**M3KE1 – MAP3K epsilon protein kinase 1, Arabidopsis thaliana [Q9LJD8]**

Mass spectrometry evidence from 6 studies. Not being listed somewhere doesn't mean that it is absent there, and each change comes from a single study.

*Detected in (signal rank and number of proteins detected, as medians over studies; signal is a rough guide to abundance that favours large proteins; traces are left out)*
leaf epidermis; no. 2200 of 3700 (1 study)
seedling; no. 3400 of 6300 (2 studies, 2300 to 4600)
whole plant; no. 6100 of 10000 (1 study)

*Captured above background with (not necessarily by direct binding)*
streptavidin pull-downs from 5-day-old Arabidopsis thaliana whole seedlings | TurboID-YFP-LTI6b pull-down vs no-bait background control, in Col-0 | quantified only in Col-0 LTI6b bait (n=3)
streptavidin pull-downs from biotin-treated Col-0 seedlings expressing TurboID-YFP-LTI6b vs streptavidin pull-downs from biotin-treated Col-0 seedlings without TurboID construct | TurboID-YFP-LTI6b pull-down vs untagged Col-0 background | quantified only in LTI6b in Col-0 (n=3)
streptavidin pull-downs from biotin-treated rhm1-1 mutant seedlings expressing TurboID-YFP-LTI6b vs streptavidin pull-downs from biotin-treated rhm1-1 mutant seedlings without TurboID construct | TurboID-YFP-LTI6b pull-down vs untagged rhm1-1 background | quantified only in LTI6b in rhm1-1 (n=3)
streptavidin pull-downs of biotinylated proteins from five-day-old Arabidopsis thaliana seedlings | TurboID-YFP-REM1.2 vs Col-0 without TurboID, both in 0.5 M sorbitol for 15 min | quantified only in REM1.2 sorbitol (n=3)
streptavidin pull-downs from 7-day-old Arabidopsis thaliana seedlings expressing TurboID-Venus-ROP6 vs streptavidin pull-downs from 7-day-old Arabidopsis thaliana seedlings expressing TurboID-YFP | TurboID-ROP6 pull-down vs TurboID-YFP alone, both mock-treated | quantified only in ROP6 mock (n=3)
streptavidin pull-downs from 7-day-old Arabidopsis thaliana seedlings expressing TurboID-Venus-ROP6 vs streptavidin pull-downs from 7-day-old Arabidopsis thaliana seedlings expressing TurboID-YFP | TurboID-ROP6 pull-down vs TurboID-YFP alone, both IAA-treated | quantified only in ROP6 IAA (n=3)